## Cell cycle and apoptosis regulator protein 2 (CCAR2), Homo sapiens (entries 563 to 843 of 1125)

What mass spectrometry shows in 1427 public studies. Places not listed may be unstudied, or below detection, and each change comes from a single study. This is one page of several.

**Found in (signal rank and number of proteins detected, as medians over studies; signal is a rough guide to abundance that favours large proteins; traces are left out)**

* bone marrow plasma cells; no. 1100 of 4900 (2 studies, 460 to 1700)
* colorectal tumor; no. 960 of 4000 (5 studies, 790 to 1500)
* articular chondrocytes; no. 1300 of 7200 (1 study)
* tonsil; no. 910 of 3600 (2 studies, 900 to 920)
* A431 cells; no. 1200 of 6200 (4 studies, 520 to 2300)
* triple-negative breast cancer cells; no. 730 of 2300 (1 study)
* 143B cells; no. 1000 of 4500 (1 study)
* Huh-7 Lunet cells; no. 800 of 2700 (1 study)
* skin organoid epidermis; no. 1300 of 7100 (1 study)
* striatum; no. 440 of 840 (1 study)
* monocyte-derived mature dendritic cells (Homo sapiens with Human alphaherpesvirus 2); no. 960 of 3900 (1 study)
* mature monocyte-derived dendritic cells (Homo sapiens with human herpesvirus 1); no. 940 of 3800 (1 study)
* iPSC-derived midbrain dopaminergic neurons; no. 1300 of 6800 (2 studies, 930 to 1600)
* synovial fibroblasts; no. 1200 of 6000 (1 study)
* SeAx cells; no. 910 of 3500 (1 study)
* cerebellum; no. 950 of 3700 (4 studies, 490 to 1900)
* H1688 cells; no. 720 of 2200 (1 study)
* pancreatic cancer cell lines; no. 920 of 3500 (1 study)
* Expi293F cells; no. 910 of 3400 (1 study)
* pancreatic stroma; no. 700 of 2000 (1 study)
* Hs 766T cells; no. 770 of 2400 (2 studies, 710 to 840)
* mammary xenograft tumor (Homo sapiens with Mus musculus); no. 1400 of 8100 (1 study)
* RMG-1 cells; no. 800 of 2500 (1 study)
* cardiac organoids; no. 1200 of 5200 (2 studies, 760 to 1500)
* aortic smooth muscle cells; no. 1200 of 5300 (1 study)
* bronchial epithelial cells (Homo sapiens with Severe acute respiratory syndrome coronavirus 2); no. 1200 of 5400 (1 study)
* lung airway cells; no. 620 of 1500 (1 study)
* intestinal organoid monolayers (Homo sapiens with microbial community); no. 1300 of 6300 (1 study)
* brain; no. 1100 of 5100 (3 studies, 1100 to 1500)
* head and neck squamous cell carcinoma tumor; no. 1500 of 9200 (1 study)
* kidney cortex; no. 1100 of 4600 (2 studies, 770 to 1400)
* epidermis; no. 770 of 2300 (3 studies, 280 to 1200)
* skin fibroblasts; no. 1000 of 4100 (9 studies, middle half 880 to 1700)
* HFF-1 cells; no. 1100 of 4700 (4 studies, 720 to 1500)
* medial ganglionic eminence; no. 450 of 760 (1 study)
* BT-20 cells; no. 1300 of 6000 (2 studies, 890 to 1600)
* cultured breast cell line; no. 1400 of 6900 (1 study)
* NCI-H292 cells; no. 740 of 2000 (1 study)
* patient-derived glioblastoma cells; no. 1000 of 4100 (1 study)
* BT40 cells; no. 1100 of 4600 (1 study)
* HGEK-16 gingival keratinocytes (Homo sapiens with Aggregatibacter aphrophilus with Aggregatibacter actinomycetemcomitans); no. 950 of 3300 (1 study)
* ascending colon; no. 780 of 2300 (1 study)
* liver metastasis; no. 1400 of 7000 (1 study)
* bronchoalveolar lavage fluid; no. 1100 of 4600 (1 study)
* SK-MEL-239 cells; no. 1100 of 4700 (1 study)
* oral squamous cell carcinoma; no. 1100 of 4600 (1 study)
* thyroid gland; no. 1100 of 4100 (2 studies, 890 to 1200)
* bronchial epithelial cells (Homo sapiens with Severe acute respiratory syndrome-related coronavirus); no. 1200 of 5400 (1 study)
* breast cell lines; no. 800 of 2300 (1 study)
* OE33 cells; no. 1100 of 4600 (2 studies, 880 to 1400)
* frontal lobe; no. 910 of 3000 (1 study)
* pancreatic islets; no. 1100 of 4700 (3 studies, 840 to 1200)
* umbilical vein endothelial cells; no. 1100 of 4100 (6 studies, 710 to 2200)
* pancreatic tumor; no. 1200 of 5100 (4 studies, 900 to 1200)
* BLM cells; no. 1500 of 7700 (1 study)
* monocyte-derived mature dendritic cells (Homo sapiens with Human alphaherpesvirus 1); no. 1000 of 3900 (1 study)
* prostate; no. 850 of 2500 (3 studies, 750 to 1500)
* OMM2.5 cells; no. 980 of 3400 (1 study)
* monocytes; no. 910 of 2900 (4 studies, 460 to 1200)
* skin; no. 990 of 3400 (11 studies, middle half 890 to 1200)
* MFM223 and MDA-MB-231 cells; no. 1400 of 6900 (1 study)
* mature monocyte-derived dendritic cells; no. 1000 of 3800 (1 study)
* OVSAHO cells; no. 1200 of 5000 (1 study)
* C3A cells; no. 1000 of 3400 (1 study)
* A375R cells; no. 1300 of 5600 (1 study)
* monocyte-derived mature dendritic cells; no. 1100 of 3900 (1 study)
* transplanted colon organoids; no. 1200 of 4700 (1 study)
* dermal fibroblasts; no. 1300 of 5300 (10 studies, middle half 1100 to 1700)
* MRC-5 cells; no. 1200 of 4700 (2 studies, 1100 to 1300)
* intracellular in epithelial cells (Pseudomonas aeruginosa with Homo sapiens); no. 1100 of 4200 (1 study)
* MDA-MB-415 cells; no. 1100 of 4000 (1 study)
* lung adenocarcinoma cells; no. 1500 of 7100 (2 studies, 1100 to 1900)
* Huh7 cells (Homo sapiens with Poliovirus); no. 730 of 1800 (1 study)
* HGEK-16 gingival keratinocytes; no. 970 of 3100 (1 study)
* HCT-15 cells; no. 1300 of 5900 (2 studies, 700 to 2000)
* myoblasts; no. 900 of 2700 (2 studies, 560 to 1300)
* Panc-1 cells; no. 1300 of 5600 (8 studies, middle half 960 to 1400)
* skin mast cells; no. 960 of 2900 (1 study)
* SCC-25 cells; no. 1000 of 3300 (1 study)
* CaOV3 cells; no. 1300 of 5000 (1 study)
* 2102Ep cells; no. 1000 of 3200 (1 study)
* exocrine pancreas parenchyma; no. 880 of 2500 (1 study)
* HPAC cells; no. 880 of 2400 (3 studies, 660 to 900)
* HFF cells infected with parasites (Toxoplasma gondii with Homo sapiens); no. 1100 of 4000 (1 study)
* lung microvascular endothelial cells; no. 1200 of 4600 (1 study)
* cerebellar white matter; no. 540 of 890 (1 study)
* pancreatic β-like cell spheroids; no. 880 of 2400 (1 study)
* glomeruli; no. 1100 of 3800 (2 studies, 930 to 1300)
* motor cortex; no. 1000 of 3000 (1 study)
* bone marrow mesenchymal stromal cells; no. 1300 of 4800 (2 studies, 1100 to 1400)
* monocytes (Homo sapiens with Zika virus); no. 980 of 2800 (1 study)
* melanoma tumor; no. 960 of 2700 (1 study)
* ECRF24 cells; no. 1100 of 3300 (1 study)
* iris; no. 970 of 2800 (1 study)
* Huh1 cells; no. 1400 of 5900 (2 studies, 550 to 2300)
* skull; no. 1200 of 4200 (2 studies, 1000 to 1400)
* HEK293T cells (Homo sapiens with Human immunodeficiency virus 1); no. 560 of 890 (1 study)
* distal colon; no. 740 of 1600 (1 study)
* Caki-1 cells; no. 980 of 2800 (2 studies, 890 to 1100)
* endometrium; no. 1200 of 4000 (1 study)
* HGEK-16 gingival keratinocytes (Homo sapiens with Aggregatibacter aphrophilus); no. 1100 of 3300 (1 study)
* pheochromocytoma cells; no. 1100 of 3600 (1 study)
* HCC827 cells; no. 1300 of 4500 (2 studies, 620 to 1900)
* jejunal enterocytes; no. 1500 of 6200 (1 study)
* jejunal mucosa; no. 1500 of 6400 (1 study)
* hippocampal graft (Homo sapiens with Mus musculus); no. 1700 of 7600 (1 study)
* C1R cells; no. 910 of 2200 (1 study)
* pancreas; no. 1200 of 3600 (6 studies, 640 to 2200)
* adipose tissue mast cells; no. 1100 of 3000 (1 study)
* macrophages; no. 1200 of 3600 (2 studies, 910 to 1400)
* cardiac microtissue; no. 1100 of 3300 (1 study)
* Capan-2 cells; no. 950 of 2400 (3 studies, 860 to 1000)
* gastric tumor tissue; no. 750 of 1500 (1 study)
* hCMEC/D3 cells; no. 1400 of 5500 (2 studies, 1000 to 1900)
* bronchial epithelial cells; no. 1200 of 3700 (3 studies, 580 to 1200)
* proximal colon; no. 770 of 1600 (1 study)
* RERF-LC-KJ cells; no. 1100 of 3300 (1 study)
* blood neutrophils; no. 1200 of 3900 (8 studies, middle half 1200 to 1300)
* H4 neuroglioma cells; no. 1200 of 3500 (1 study)
* decidua; no. 850 of 1900 (1 study)
* lung; no. 1100 of 3200 (10 studies, middle half 810 to 1200)
* upper respiratory tract swabs (Homo sapiens with Severe acute respiratory syndrome coronavirus 2); no. 680 of 1200 (1 study)
* PC-3 and PC-3M cells; no. 1000 of 2600 (1 study)
* mesenchymal stem cells; no. 1400 of 4800 (4 studies, 860 to 1500)
* SNU-387 cells; no. 1600 of 6300 (2 studies, 1500 to 1600)
* pelvis bone marrow; no. 1500 of 5500 (1 study)
* heart left ventricle; no. 1500 of 5500 (3 studies, 1200 to 1700)
* patient-derived tumoroids; no. 1600 of 6600 (1 study)
* prostate tumor xenograft; no. 780 of 1500 (1 study)
* microglia; no. 1700 of 7200 (1 study)
* adrenal gland; no. 1600 of 6300 (3 studies, 1000 to 2000)
* adipose-derived stem cells; no. 1100 of 3100 (1 study)
* SNU-475 cells; no. 650 of 1000 (1 study)
* ileum; no. 1200 of 3500 (1 study)
* esophagus; no. 1100 of 2800 (6 studies, 800 to 2100)
* BeWo b30 cells; no. 1300 of 4000 (1 study)
* skull bone marrow; no. 1400 of 4300 (1 study)
* SUIT-2 cells; no. 990 of 2300 (2 studies, 870 to 1100)
* keratinocytes; no. 1300 of 4100 (6 studies, 420 to 1900)
* mammary gland; no. 640 of 950 (1 study)
* stratum corneum; no. 1200 of 3500 (1 study)
* premotor cortex; no. 1300 of 3700 (1 study)
* pelvis; no. 1500 of 5400 (1 study)
* chorionic villi; no. 810 of 1500 (1 study)
* cerebral cortex; no. 1600 of 5500 (5 studies, 420 to 2400)
* monocyte-derived macrophages; no. 1400 of 4300 (9 studies, middle half 930 to 1600)
* thyroid; no. 940 of 1900 (1 study)
* NCI-H1650 cells; no. 1200 of 3300 (1 study)
* foreskin fibroblasts; no. 1200 of 3000 (3 studies, 1000 to 1300)
* pancreatic ductal adenocarcinoma xenograft (Homo sapiens with Mus musculus); no. 1100 of 2800 (1 study)
* esophageal epithelium; no. 1100 of 2500 (1 study)
* terminal ileum; no. 840 of 1500 (1 study)
* SCC61 cells; no. 1200 of 3300 (1 study)
* epidermis of skin equivalent; no. 1300 of 3700 (1 study)
* CFPAC-1 cells; no. 1000 of 2200 (2 studies, 940 to 1100)
* myoblasts (Homo sapiens with Zika virus); no. 1300 of 3300 (1 study)
* skeletal muscle fibers; no. 1100 of 2400 (3 studies, 420 to 1600)
* anus; no. 1100 of 2600 (1 study)
* H1975 cells; no. 1200 of 3000 (1 study)
* myospheres; no. 1100 of 2500 (1 study)
* gingival epithelial cells; no. 760 of 1100 (1 study)
* colon submucosa/wall; no. 1200 of 3000 (1 study)
* HepaRG cells; no. 1000 of 2000 (2 studies, 920 to 1100)
* high-grade glioma; no. 1300 of 3500 (2 studies, 820 to 1800)
* iPSC-derived skeletal muscle cells; no. 770 of 1200 (1 study)
* blastocyst; no. 1700 of 5800 (1 study)
* SiHa cells; no. 860 of 1400 (1 study)
* embryo; no. 780 of 1200 (1 study)
* meninges; no. 1300 of 3100 (1 study)
* entorhinal cortex; no. 1600 of 4800 (1 study)
* iPSC-derived microglia; no. 1800 of 6500 (3 studies, 630 to 2000)
* PL45 cells; no. 1100 of 2500 (1 study)
* gastric tumor stroma; no. 910 of 1500 (1 study)
* 2-cell embryo; no. 1800 of 6100 (1 study)
* ES-2 cells; no. 1600 of 4800 (1 study)
* low-density neutrophils; no. 1300 of 3200 (1 study)
* H1944 cells; no. 1200 of 2700 (1 study)
* brown adipocytes; no. 1300 of 3100 (1 study)
* vertebra bone marrow; no. 1700 of 5400 (1 study)
* hippocampus; no. 1500 of 4200 (3 studies, 1100 to 1800)
* internal thoracic artery endothelial cells; no. 1300 of 3000 (1 study)
* liver; no. 1600 of 4700 (19 studies, middle half 1300 to 2000)
* OE19 cells; no. 1400 of 3200 (1 study)
* primary hepatocytes; no. 1800 of 5400 (2 studies, 1700 to 1900)
* monocyte-derived dendritic cells; no. 1100 of 2100 (1 study)
* HCA2 fibroblasts; no. 1100 of 2000 (1 study)
* bone marrow mesenchymal progenitor cells; no. 1400 of 3500 (1 study)
* SGBS preadipocytes; no. 1200 of 2600 (1 study)
* cartilage chondrocytes; no. 1400 of 3100 (1 study)
* cerebellar cortex; no. 960 of 1500 (1 study)
* glomerulus; no. 1100 of 1900 (3 studies, 880 to 1200)
* HGEK-16 gingival keratinocytes (Homo sapiens with Aggregatibacter actinomycetemcomitans); no. 1400 of 3300 (1 study)
* placenta; no. 1000 of 1600 (3 studies, 760 to 1000)
* pancreatic ductal adenocarcinoma cells; no. 970 of 1400 (1 study)
* lymph node; no. 1200 of 2000 (1 study)
* HCC1937 cells; no. 1600 of 4100 (1 study)
* kidney; no. 1400 of 3100 (8 studies, middle half 980 to 1500)
* 3D bone model; no. 1500 of 3300 (1 study)
* cytotrophoblast progenitor cells; no. 1400 of 2900 (1 study)
* bile duct; no. 1800 of 4600 (1 study)
* hepatocytes; no. 1600 of 3500 (7 studies, 1300 to 2200)
* carotid artery; no. 1200 of 2200 (1 study)
* HMEC-1 cells; no. 1500 of 3300 (1 study)
* HFF-1 cells (Homo sapiens with Monkeypox virus); no. 1500 of 3000 (1 study)
* meningioma; no. 1200 of 2100 (1 study)
* Huh7 xenograft tumor (Homo sapiens with Mus musculus); no. 1800 of 4400 (1 study)
* BxPC-3 cells; no. 1500 of 3300 (3 studies, 780 to 1600)
* occipital cortex; no. 1700 of 3800 (1 study)
* lung alveoli; no. 1100 of 1700 (1 study)
* HK-2 cells; no. 1800 of 4600 (2 studies, 1100 to 2500)
* cardiac fibroblasts; no. 1500 of 3200 (2 studies, 1100 to 1900)
* heart; no. 1600 of 3600 (2 studies, 820 to 2400)
* right atrium; no. 2000 of 5200 (2 studies, 1600 to 2400)
* meibomian gland carcinoma cells; no. 1700 of 3800 (1 study)
* parietal cortex; no. 1700 of 3700 (1 study)
* colon goblet cells; no. 2300 of 6800 (1 study)
* temporal cortex; no. 1900 of 4800 (2 studies, 1700 to 2100)
* appendix; no. 1200 of 2000 (1 study)
* HPAF-II cells; no. 1400 of 2700 (3 studies, 1100 to 1700)
* white matter; no. 2000 of 5200 (2 studies, 1700 to 2300)
* circulating osteoprogenitor cells; no. 1500 of 2900 (1 study)
* perirhinal cortex; no. 2000 of 4900 (1 study)
* neutrophils; no. 1600 of 3100 (4 studies, 640 to 1800)
* alveolar type 2 epithelial cells; no. 1400 of 2600 (1 study)
* amniotic fluid cells; no. 1500 of 2700 (1 study)
* left ventricle; no. 2200 of 5600 (4 studies, 2100 to 3100)
* olfactory mucosa; no. 1700 of 3300 (1 study)
* limbal epithelial stem cells; no. 1900 of 4100 (1 study)
* myotubes; no. 1500 of 2500 (3 studies, 440 to 2000)
* ABC-1 cells; no. 1700 of 3300 (1 study)
* PANC-1 and stellate cell co-culture; no. 1400 of 2200 (1 study)
* adrenal medulla; no. 1500 of 2400 (1 study)
* soleus muscle; no. 2100 of 4700 (2 studies, 1700 to 2400)
* anterior lens capsule; no. 2300 of 5500 (1 study)
* thoracic aorta; no. 2500 of 6800 (1 study)
* skeletal muscle myotubes; no. 1800 of 3400 (2 studies, 1700 to 1900)
* dorsolateral prefrontal cortex; no. 1600 of 2800 (1 study)
* subcutaneous adipose tissue; no. 2100 of 4800 (2 studies, 1700 to 2600)
* KURAMOCHI cells; no. 2200 of 5100 (1 study)
* olfactory bulb; no. 1700 of 3000 (2 studies, 1200 to 2300)
* proximal tubular epithelial cells; no. 2500 of 6400 (1 study)
* mitral valve; no. 1800 of 3000 (1 study)
* medulla oblongata; no. 1800 of 2900 (1 study)
* left atrium; no. 2400 of 5300 (1 study)
* skeletal muscle; no. 2100 of 4200 (5 studies, 820 to 3400)
* QH cells; no. 2000 of 3500 (1 study)
* carotid atherosclerotic plaque; no. 2200 of 4400 (1 study)
* germinal vesicle oocytes; no. 2700 of 6000 (1 study)
* sperm; no. 2800 of 6300 (2 studies, 1600 to 3900)
* hepatocyte spheroids; no. 2000 of 3200 (3 studies, 1500 to 2000)
* femoral artery; no. 2100 of 3600 (1 study)
* sonicate fluid; no. 1900 of 2700 (1 study)
* right atrial appendage; no. 2300 of 3900 (1 study)
* frontal cortex; no. 2300 of 3900 (4 studies, 2100 to 2700)
* sensorimotor cortex; no. 2100 of 3200 (1 study)
* substantia nigra; no. 2700 of 5000 (2 studies, 2100 to 3200)
* middle temporal gyrus; no. 2200 of 3200 (1 study)
* aortic valve; no. 2400 of 3800 (1 study)
* temporal lobe; no. 2400 of 3800 (1 study)
* interventricular septum; no. 3100 of 5400 (1 study)
* myocardium; no. 3400 of 6000 (1 study)
* cultured adipocytes; no. 4000 of 6000 (1 study)

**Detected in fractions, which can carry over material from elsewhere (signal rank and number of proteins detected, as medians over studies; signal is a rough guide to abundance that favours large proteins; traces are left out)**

* RL95-2 cells, extracellular vesicles; no. 33 of 1400 (1 study)
* rhabdomyosarcoma cells, membranes; no. 130 of 4500 (1 study)
* NCI-H358 cells in decellularized lung scaffold, extracellular matrix extract (Homo sapiens with Rattus norvegicus); no. 110 of 3000 (1 study)
* HEK293F cells, nucleus; no. 210 of 5100 (1 study)
* naive pluripotent stem cells, chromatin; no. 220 of 5600 (1 study)
* U2OS cells, nucleus; no. 180 of 3100 (1 study)
* fibroblasts, nucleus; no. 280 of 6600 (1 study)
* LNCaP cells, extracellular vesicles; no. 220 of 3800 (1 study)
* fibroblasts, nucleus (Homo sapiens with Murine respirovirus); no. 290 of 6600 (1 study)
* foreskin fibroblasts, nucleus; no. 260 of 4500 (1 study)
* Huh7 cells, nucleus; no. 270 of 4200 (1 study)
* SU-DHL-5 cells, chromatin; no. 270 of 3400 (1 study)
* BLaER1 cells, chromatin; no. 320 of 4800 (1 study)
* RT4 cells, amyloid fraction; no. 190 of 1300 (1 study)
* HEK293 cells, soluble fraction; no. 360 of 4300 (1 study)
* BEAS-2B cells, nucleus; no. 330 of 3600 (1 study)
* KE-37 cells, centrosomes; no. 310 of 3000 (1 study)
* PC-3 cells, extracellular vesicles; no. 340 of 3600 (1 study)
* REH cells, nucleus; no. 220 of 1400 (1 study)